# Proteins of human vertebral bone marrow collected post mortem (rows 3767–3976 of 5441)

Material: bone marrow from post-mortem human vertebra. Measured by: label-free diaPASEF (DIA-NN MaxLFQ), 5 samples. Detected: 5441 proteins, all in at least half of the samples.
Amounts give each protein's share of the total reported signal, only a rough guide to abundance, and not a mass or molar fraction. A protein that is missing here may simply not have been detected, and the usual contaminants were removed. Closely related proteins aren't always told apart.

| rank | symbol | accession | description | share (ppm) | detected in |
| --- | --- | --- | --- | --- | --- |
| 3767 | RNF31 | Q96EP0 | E3 ubiquitin-protein ligase RNF31 | 36 | 5/5 |
| 3768 | APOBEC3F | Q8IUX4 | DNA dC->dU-editing enzyme APOBEC-3F | 36 | 5/5 |
| 3769 | CTSW | P56202 | Cathepsin W | 36 | 5/5 |
| 3770 | RPTOR | Q8N122 | Regulatory-associated protein of mTOR | 36 | 4/5 |
| 3771 | TCP11L2 | Q8N4U5 | T-complex protein 11-like protein 2 | 36 | 5/5 |
| 3772 | NDUFB9 | Q9Y6M9 | NADH dehydrogenase [ubiquinone] 1 beta subcomplex subunit 9 | 36 | 5/5 |
| 3773 | SLC25A12 | O75746 | Electrogenic aspartate/glutamate antiporter SLC25A12, mitochondrial | 36 | 5/5 |
| 3774 | GBP4 | Q96PP9 | Guanylate-binding protein 4 | 36 | 5/5 |
| 3775 | BRAT1 | Q6PJG6 | Integrator complex assembly factor BRAT1 | 36 | 5/5 |
| 3776 | ERAP2 | Q6P179 | Endoplasmic reticulum aminopeptidase 2 | 36 | 3/5 |
| 3777 | HLA-H | P01893 | Putative HLA class I histocompatibility antigen, alpha chain H | 36 | 3/5 |
| 3778 | MANBA | O00462 | Beta-mannosidase | 36 | 5/5 |
| 3779 | ZNRD2 | O60232 | Protein ZNRD2 | 36 | 5/5 |
| 3780 | METAP1 | P53582 | Methionine aminopeptidase 1 | 36 | 5/5 |
| 3781 | GMPR | P36959 | GMP reductase 1 | 36 | 5/5 |
| 3782 | NELFCD | Q8IXH7 | Negative elongation factor C/D | 36 | 5/5 |
| 3783 | MON2 | Q7Z3U7 | Protein MON2 homolog | 36 | 5/5 |
| 3784 | TAF5 | Q15542 | Transcription initiation factor TFIID subunit 5 | 36 | 5/5 |
| 3785 | EDC3 | Q96F86 | Enhancer of mRNA-decapping protein 3 | 36 | 5/5 |
| 3786 | F5 | P12259 | Coagulation factor V | 36 | 4/5 |
| 3787 | PCCA | P05165 | Propionyl-CoA carboxylase alpha chain, mitochondrial | 36 | 4/5 |
| 3788 | MPRIP | Q6WCQ1 | Myosin phosphatase Rho-interacting protein | 36 | 5/5 |
| 3789 | VCAM1 | P19320 | Vascular cell adhesion protein 1 | 36 | 4/5 |
| 3790 | FNBP1 | Q96RU3 | Formin-binding protein 1 | 36 | 3/5 |
| 3791 | PHF8 | Q9UPP1 | Histone lysine demethylase PHF8 | 36 | 5/5 |
| 3792 | NOSIP | Q9Y314 | Nitric oxide synthase-interacting protein | 36 | 5/5 |
| 3793 | ZNF512 | Q96ME7 | Zinc finger protein 512 | 36 | 5/5 |
| 3794 | SORT1 | Q99523 | Sortilin | 36 | 5/5 |
| 3795 | MEN1 | O00255 | Menin | 36 | 4/5 |
| 3796 | CSRP1 | P21291 | Cysteine and glycine-rich protein 1 | 36 | 5/5 |
| 3797 | RAB2B | Q8WUD1 | Ras-related protein Rab-2B | 36 | 5/5 |
| 3798 | GLUL | P15104 | Glutamine synthetase | 36 | 5/5 |
| 3799 | MOCS3 | O95396 | Adenylyltransferase and sulfurtransferase MOCS3 | 36 | 5/5 |
| 3800 | NBR1 | Q14596 | Next to BRCA1 gene 1 protein | 36 | 4/5 |
| 3801 | NDUFAF4 | Q9P032 | NADH dehydrogenase [ubiquinone] 1 alpha subcomplex assembly factor 4 | 36 | 5/5 |
| 3802 | EPDR1 | Q9UM22 | Mammalian ependymin-related protein 1 | 36 | 5/5 |
| 3803 | PIGQ | Q9BRB3 | Phosphatidylinositol N-acetylglucosaminyltransferase subunit Q | 36 | 5/5 |
| 3804 | AGTRAP | Q6RW13 | Type-1 angiotensin II receptor-associated protein | 36 | 5/5 |
| 3805 | ASRGL1 | Q7L266 | Isoaspartyl peptidase/L-asparaginase | 36 | 5/5 |
| 3806 | HAX1 | O00165 | HCLS1-associated protein X-1 | 36 | 5/5 |
| 3807 | ZKSCAN1 | P17029 | Zinc finger protein with KRAB and SCAN domains 1 | 36 | 4/5 |
| 3808 | URGCP | Q8TCY9 | Up-regulator of cell proliferation | 36 | 5/5 |
| 3809 | IFIT2 | P09913 | Interferon-induced protein with tetratricopeptide repeats 2 | 36 | 5/5 |
| 3810 | SURF6 | O75683 | Surfeit locus protein 6 | 36 | 5/5 |
| 3811 | TRAF6 | Q9Y4K3 | TNF receptor-associated factor 6 | 36 | 5/5 |
| 3812 | FNBP4 | Q8N3X1 | Formin-binding protein 4 | 36 | 5/5 |
| 3813 | AIFM2 | Q9BRQ8 | Ferroptosis suppressor protein 1 | 36 | 5/5 |
| 3814 | THOC6 | Q86W42 | THO complex subunit 6 | 36 | 5/5 |
| 3815 | GPX4 | P36969 | Phospholipid hydroperoxide glutathione peroxidase GPX4 | 36 | 5/5 |
| 3816 | MYO5B | Q9ULV0 | Unconventional myosin-Vb | 36 | 4/5 |
| 3817 | DDX55 | Q8NHQ9 | ATP-dependent RNA helicase DDX55 | 36 | 5/5 |
| 3818 | BOLA1 | Q9Y3E2 | BolA-like protein 1 | 35 | 5/5 |
| 3819 | ITGAD | Q13349 | Integrin alpha-D | 35 | 3/5 |
| 3820 | WASH3P/WASH2P | C4AMC7 | Putative WAS protein family homolog 3 | 35 | 5/5 |
| 3821 | CLASP1 | Q7Z460 | CLIP-associating protein 1 | 35 | 5/5 |
| 3822 | KATNA1 | O75449 | Katanin p60 ATPase-containing subunit A1 | 35 | 5/5 |
| 3823 | NADK | O95544 | NAD kinase | 35 | 5/5 |
| 3824 | TRMT6 | Q9UJA5 | tRNA (adenine(58)-N(1))-methyltransferase non-catalytic subunit TRM6 | 35 | 5/5 |
| 3825 | MYH6 | P13533 | Myosin-6 | 35 | 4/5 |
| 3826 | NDEL1/NDE1 | Q9GZM8 | Nuclear distribution protein nudE-like 1 | 35 | 5/5 |
| 3827 | ALG6 | Q9Y672 | Dolichyl pyrophosphate Man9GlcNAc2 alpha-1,3-glucosyltransferase | 35 | 5/5 |
| 3828 | STX16 | O14662 | Syntaxin-16 | 35 | 5/5 |
| 3829 | HAUS3 | Q68CZ6 | HAUS augmin-like complex subunit 3 | 35 | 5/5 |
| 3830 | EMC2 | Q15006 | ER membrane protein complex subunit 2 | 35 | 5/5 |
| 3831 | TPRKB | Q9Y3C4 | EKC/KEOPS complex subunit TPRKB | 35 | 5/5 |
| 3832 | CLPP | Q16740 | ATP-dependent Clp protease proteolytic subunit, mitochondrial | 35 | 5/5 |
| 3833 | ABHD12 | Q8N2K0 | Lysophosphatidylserine lipase ABHD12 | 35 | 5/5 |
| 3834 | VPS26B | Q4G0F5 | Vacuolar protein sorting-associated protein 26B | 35 | 5/5 |
| 3835 | EIF1AY/EIF1AX | O14602 | Eukaryotic translation initiation factor 1A, Y-chromosomal | 35 | 5/5 |
| 3836 | DTNBP1 | Q96EV8 | Dysbindin | 35 | 4/5 |
| 3837 | HLA-G | P17693 | HLA class I histocompatibility antigen, alpha chain G | 35 | 4/5 |
| 3838 | MCAM | P43121 | Cell surface glycoprotein MUC18 | 35 | 5/5 |
| 3839 | JMJD6 | Q6NYC1 | Bifunctional arginine demethylase and lysyl-hydroxylase JMJD6 | 35 | 5/5 |
| 3840 | PAN2 | Q504Q3 | PAN2-PAN3 deadenylation complex catalytic subunit PAN2 | 35 | 5/5 |
| 3841 | COX6C | P09669 | Cytochrome c oxidase subunit 6C | 35 | 4/5 |
| 3842 | GIMAP7 | Q8NHV1 | GTPase IMAP family member 7 | 35 | 5/5 |
| 3843 | SEC24D | O94855 | Protein transport protein Sec24D | 35 | 5/5 |
| 3844 | ERCC6L | Q2NKX8 | DNA excision repair protein ERCC-6-like | 35 | 5/5 |
| 3845 | ASPM | Q8IZT6 | Abnormal spindle-like microcephaly-associated protein | 35 | 5/5 |
| 3846 | GTF2B | Q00403 | Transcription initiation factor IIB | 35 | 4/5 |
| 3847 | ANKRD44 | Q8N8A2 | Serine/threonine-protein phosphatase 6 regulatory ankyrin repeat subunit B | 35 | 5/5 |
| 3848 | TTI1 | O43156 | TELO2-interacting protein 1 homolog | 35 | 5/5 |
| 3849 | PIR | O00625 | Pirin | 35 | 4/5 |
| 3850 | GPHN | Q9NQX3 | Gephyrin | 35 | 5/5 |
| 3851 | CWC22 | Q9HCG8 | Pre-mRNA-splicing factor CWC22 homolog | 35 | 5/5 |
| 3852 | NID2 | Q14112 | Nidogen-2 | 35 | 5/5 |
| 3853 | MRPL23 | Q16540 | Large ribosomal subunit protein uL23m | 35 | 5/5 |
| 3854 | RCL1 | Q9Y2P8 | RNA 3'-terminal phosphate cyclase-like protein | 35 | 5/5 |
| 3855 | WAPL | Q7Z5K2 | Wings apart-like protein homolog | 35 | 5/5 |
| 3856 | MEAK7 | Q6P9B6 | MTOR-associated protein MEAK7 | 35 | 5/5 |
| 3857 | TP53BP1 | Q12888 | TP53-binding protein 1 | 35 | 5/5 |
| 3858 | USE1 | Q9NZ43 | Vesicle transport protein USE1 | 35 | 5/5 |
| 3859 | COMMD8 | Q9NX08 | COMM domain-containing protein 8 | 35 | 5/5 |
| 3860 | TNPO2 | O14787 | Transportin-2 | 35 | 5/5 |
| 3861 | NSDHL | Q15738 | Sterol-4-alpha-carboxylate 3-dehydrogenase, decarboxylating | 35 | 4/5 |
| 3862 | KIF1B | O60333 | Kinesin-like protein KIF1B | 35 | 5/5 |
| 3863 | ABCA8 | O94911 | ABC-type organic anion transporter ABCA8 | 35 | 5/5 |
| 3864 | WDR7 | Q9Y4E6 | WD repeat-containing protein 7 | 35 | 5/5 |
| 3865 | ABCB8 | Q9NUT2 | Mitochondrial potassium channel ATP-binding subunit | 35 | 3/5 |
| 3866 | GET4 | Q7L5D6 | Golgi to ER traffic protein 4 homolog | 35 | 5/5 |
| 3867 | DNAAF10 | Q96MX6 | Dynein axonemal assembly factor 10 | 35 | 5/5 |
| 3868 | TRPC5 | Q9UL62 | Short transient receptor potential channel 5 | 35 | 5/5 |
| 3869 | UQCRH | P07919 | Cytochrome b-c1 complex subunit 6, mitochondrial | 35 | 5/5 |
| 3870 | UBR5 | O95071 | E3 ubiquitin-protein ligase UBR5 | 35 | 5/5 |
| 3871 | RAB6A | P20340 | Ras-related protein Rab-6A | 35 | 5/5 |
| 3872 | TMLHE | Q9NVH6 | Trimethyllysine dioxygenase, mitochondrial | 35 | 5/5 |
| 3873 | PAK1 | Q13153 | Serine/threonine-protein kinase PAK 1 | 35 | 5/5 |
| 3874 | HELZ | P42694 | Probable helicase with zinc finger domain | 35 | 5/5 |
| 3875 | PHPT1 | Q9NRX4 | 14 kDa phosphohistidine phosphatase | 35 | 5/5 |
| 3876 | HELLS | Q9NRZ9 | Lymphoid-specific helicase | 34 | 5/5 |
| 3877 | WDR74 | Q6RFH5 | WD repeat-containing protein 74 | 34 | 5/5 |
| 3878 | TOE1 | Q96GM8 | Target of EGR1 protein 1 | 34 | 5/5 |
| 3879 | ZMPSTE24 | O75844 | CAAX prenyl protease 1 homolog | 34 | 5/5 |
| 3880 | SERPINE2 | P07093 | Glia-derived nexin | 34 | 5/5 |
| 3881 | CYFIP2 | Q96F07 | Cytoplasmic FMR1-interacting protein 2 | 34 | 3/5 |
| 3882 | HMG20B | Q9P0W2 | SWI/SNF-related matrix-associated actin-dependent regulator of chromatin subfamily E member 1-related | 34 | 5/5 |
| 3883 | ATP6V0A2 | Q9Y487 | V-type proton ATPase 116 kDa subunit a 2 | 34 | 5/5 |
| 3884 | POP1 | Q99575 | Ribonucleases P/MRP protein subunit POP1 | 34 | 4/5 |
| 3885 | CUTC | Q9NTM9 | Copper homeostasis protein cutC homolog | 34 | 5/5 |
| 3886 | KPNA4 | O00629 | Importin subunit alpha-3 | 34 | 5/5 |
| 3887 | PACS2 | Q86VP3 | Phosphofurin acidic cluster sorting protein 2 | 34 | 4/5 |
| 3888 | NOP10 | Q9NPE3 | H/ACA ribonucleoprotein complex subunit 3 | 34 | 5/5 |
| 3889 | DLG2 | Q15700 | Disks large homolog 2 | 34 | 3/5 |
| 3890 | NEDD8 | Q15843 | Ubiquitin-like protein NEDD8 | 34 | 4/5 |
| 3891 | SUDS3 | Q9H7L9 | Sin3 histone deacetylase corepressor complex component SDS3 | 34 | 5/5 |
| 3892 | TRIM71 | Q2Q1W2 | E3 ubiquitin-protein ligase TRIM71 | 34 | 3/5 |
| 3893 | RRAGA | Q7L523 | Ras-related GTP-binding protein A | 34 | 5/5 |
| 3894 | SIRT3 | Q9NTG7 | NAD-dependent protein deacetylase sirtuin-3, mitochondrial | 34 | 5/5 |
| 3895 | RGS18 | Q9NS28 | Regulator of G-protein signaling 18 | 34 | 5/5 |
| 3896 | SEC61B | P60468 | Protein transport protein Sec61 subunit beta | 34 | 5/5 |
| 3897 | SLC30A1 | Q9Y6M5 | Proton-coupled zinc antiporter SLC30A1 | 34 | 5/5 |
| 3898 | IBA57 | Q5T440 | Iron-sulfur cluster assembly factor IBA57, mitochondrial | 34 | 5/5 |
| 3899 | AZGP1 | P25311 | Zinc-alpha-2-glycoprotein | 34 | 5/5 |
| 3900 | CGNL1 | Q0VF96 | Cingulin-like protein 1 | 34 | 5/5 |
| 3901 | DCAF1 | Q9Y4B6 | DDB1- and CUL4-associated factor 1 | 34 | 5/5 |
| 3902 | HERC4 | Q5GLZ8 | Probable E3 ubiquitin-protein ligase HERC4 | 34 | 5/5 |
| 3903 | LY75 | O60449 | Lymphocyte antigen 75 | 34 | 5/5 |
| 3904 | APOL2 | Q9BQE5 | Apolipoprotein L2 | 34 | 5/5 |
| 3905 | MRPL12 | P52815 | Large ribosomal subunit protein bL12m | 34 | 4/5 |
| 3906 | MCEE | Q96PE7 | Methylmalonyl-CoA epimerase, mitochondrial | 34 | 5/5 |
| 3907 | PNPLA8 | Q9NP80 | Calcium-independent phospholipase A2-gamma | 34 | 5/5 |
| 3908 | TBC1D2 | Q9BYX2 | TBC1 domain family member 2A | 34 | 5/5 |
| 3909 | P3H1 | Q32P28 | Prolyl 3-hydroxylase 1 | 34 | 5/5 |
| 3910 | ENOSF1 | Q7L5Y1 | Mitochondrial enolase superfamily member 1 | 34 | 5/5 |
| 3911 | ZMYM4 | Q5VZL5 | Zinc finger MYM-type protein 4 | 34 | 5/5 |
| 3912 | HIF1AN | Q9NWT6 | Hypoxia-inducible factor 1-alpha inhibitor | 34 | 5/5 |
| 3913 | NRP1 | O14786 | Neuropilin-1 | 34 | 5/5 |
| 3914 | SNX9 | Q9Y5X1 | Sorting nexin-9 | 34 | 5/5 |
| 3915 | RAB8A | P61006 | Ras-related protein Rab-8A | 34 | 5/5 |
| 3916 | TRIM47 | Q96LD4 | E3 ubiquitin-protein ligase TRIM47 | 34 | 5/5 |
| 3917 | WDR36 | Q8NI36 | WD repeat-containing protein 36 | 34 | 5/5 |
| 3918 | MX2 | P20592 | Interferon-induced GTP-binding protein Mx2 | 34 | 5/5 |
| 3919 | IGHV1-2 | P23083 | Immunoglobulin heavy variable 1-2 | 34 | 4/5 |
| 3920 | SORBS3 | O60504 | Vinexin | 34 | 4/5 |
| 3921 | TBP/TBPL2 | P20226 | TATA-box-binding protein | 34 | 5/5 |
| 3922 | DSN1 | Q9H410 | Kinetochore-associated protein DSN1 homolog | 34 | 4/5 |
| 3923 | VAPB | O95292 | Vesicle-associated membrane protein-associated protein B/C | 34 | 4/5 |
| 3924 | FKBP9 | O95302 | Peptidyl-prolyl cis-trans isomerase FKBP9 | 34 | 4/5 |
| 3925 | PSMG4 | Q5JS54 | Proteasome assembly chaperone 4 | 34 | 5/5 |
| 3926 | PHIP | Q8WWQ0 | PH-interacting protein | 34 | 5/5 |
| 3927 | NDUFC2 | O95298 | NADH dehydrogenase [ubiquinone] 1 subunit C2 | 34 | 3/5 |
| 3928 | KRR1 | Q13601 | KRR1 small subunit processome component homolog | 34 | 5/5 |
| 3929 | ADCY7 | P51828 | Adenylate cyclase type 7 | 34 | 5/5 |
| 3930 | FOXRED1 | Q96CU9 | FAD-dependent oxidoreductase domain-containing protein 1 | 34 | 5/5 |
| 3931 | STRBP | Q96SI9 | Spermatid perinuclear RNA-binding protein | 34 | 3/5 |
| 3932 | TXLNA | P40222 | Alpha-taxilin | 33 | 5/5 |
| 3933 | TBC1D10B | Q4KMP7 | TBC1 domain family member 10B | 33 | 5/5 |
| 3934 | DRG2 | P55039 | Developmentally-regulated GTP-binding protein 2 | 33 | 5/5 |
| 3935 | C7 | P10643 | Complement component C7 | 33 | 4/5 |
| 3936 | KIFC1 | Q9BW19 | Kinesin-like protein KIFC1 | 33 | 5/5 |
| 3937 | FAM118A | Q9NWS6 | Protein FAM118A | 33 | 4/5 |
| 3938 | SLC12A7 | Q9Y666 | Solute carrier family 12 member 7 | 33 | 5/5 |
| 3939 | MAN1A1 | P33908 | Mannosyl-oligosaccharide 1,2-alpha-mannosidase IA | 33 | 5/5 |
| 3940 | HEXIM1 | O94992 | Protein HEXIM1 | 33 | 4/5 |
| 3941 | UTP15 | Q8TED0 | U3 small nucleolar RNA-associated protein 15 homolog | 33 | 5/5 |
| 3942 | TSEN34 | Q9BSV6 | tRNA-splicing endonuclease subunit Sen34 | 33 | 5/5 |
| 3943 | DPP9 | Q86TI2 | Dipeptidyl peptidase 9 | 33 | 5/5 |
| 3944 | MARF1 | Q9Y4F3 | Meiosis regulator and mRNA stability factor 1 | 33 | 4/5 |
| 3945 | NCKIPSD | Q9NZQ3 | NCK-interacting protein with SH3 domain | 33 | 5/5 |
| 3946 | ABI1 | Q8IZP0 | Abl interactor 1 | 33 | 5/5 |
| 3947 | ZC3H11A | O75152 | Zinc finger CCCH domain-containing protein 11A | 33 | 5/5 |
| 3948 | RBM27 | Q9P2N5 | RNA-binding protein 27 | 33 | 4/5 |
| 3949 | SENP2 | Q9HC62 | Sentrin-specific protease 2 | 33 | 4/5 |
| 3950 | STK38L | Q9Y2H1 | Serine/threonine-protein kinase 38-like | 33 | 5/5 |
| 3951 | NDUFS4 | O43181 | NADH dehydrogenase [ubiquinone] iron-sulfur protein 4, mitochondrial | 33 | 5/5 |
| 3952 | CDK5RAP1 | Q96SZ6 | Mitochondrial tRNA methylthiotransferase CDK5RAP1 | 33 | 5/5 |
| 3953 | NPM3 | O75607 | Nucleoplasmin-3 | 33 | 5/5 |
| 3954 | CFAP45 | Q9UL16 | Cilia- and flagella-associated protein 45 | 33 | 5/5 |
| 3955 | ITGA2 | P17301 | Integrin alpha-2 | 33 | 5/5 |
| 3956 | SPEG | Q15772 | Striated muscle preferentially expressed protein kinase | 33 | 5/5 |
| 3957 | CHP1 | Q99653 | Calcineurin B homologous protein 1 | 33 | 4/5 |
| 3958 | ARPC1A | Q92747 | Actin-related protein 2/3 complex subunit 1A | 33 | 5/5 |
| 3959 | ACAA1 | P09110 | 3-ketoacyl-CoA thiolase, peroxisomal | 33 | 5/5 |
| 3960 | ABR | Q12979 | Active breakpoint cluster region-related protein | 33 | 5/5 |
| 3961 | EGLN1 | Q9GZT9 | Egl nine homolog 1 | 33 | 5/5 |
| 3962 | FAM20B | O75063 | Glycosaminoglycan xylosylkinase | 33 | 5/5 |
| 3963 | PELO | Q9BRX2 | Protein pelota homolog | 33 | 5/5 |
| 3964 | MED14 | O60244 | Mediator of RNA polymerase II transcription subunit 14 | 33 | 5/5 |
| 3965 | ITPRIP | Q8IWB1 | Inositol 1,4,5-trisphosphate receptor-interacting protein | 33 | 5/5 |
| 3966 | FGD2 | Q7Z6J4 | FYVE, RhoGEF and PH domain-containing protein 2 | 33 | 5/5 |
| 3967 | RAB5B | P61020 | Ras-related protein Rab-5B | 33 | 5/5 |
| 3968 | MRPL22 | Q9NWU5 | Large ribosomal subunit protein uL22m | 33 | 5/5 |
| 3969 | EGFR | P00533 | Epidermal growth factor receptor | 33 | 4/5 |
| 3970 | LPIN2 | Q92539 | Phosphatidate phosphatase LPIN2 | 33 | 5/5 |
| 3971 | EML4 | Q9HC35 | Echinoderm microtubule-associated protein-like 4 | 33 | 4/5 |
| 3972 | PSMD4 | P55036 | 26S proteasome non-ATPase regulatory subunit 4 | 33 | 5/5 |
| 3973 | TARM1 | B6A8C7 | T-cell-interacting, activating receptor on myeloid cells protein 1 | 33 | 5/5 |
| 3974 | NFKBIE | O00221 | NF-kappa-B inhibitor epsilon | 33 | 5/5 |
| 3975 | DCAF6 | Q58WW2 | DDB1- and CUL4-associated factor 6 | 33 | 4/5 |
| 3976 | LRCH3 | Q96II8 | DISP complex protein LRCH3 | 33 | 5/5 |